**CL 18:2_18:2_16:1_16:1**

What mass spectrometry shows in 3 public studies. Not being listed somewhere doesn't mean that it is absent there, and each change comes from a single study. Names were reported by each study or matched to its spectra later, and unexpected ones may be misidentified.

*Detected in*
- blood plasma (Homo sapiens): 1 study
- cerebrospinal fluid (Homo sapiens): 1 study
- blood plasma (Rattus norvegicus): 1 study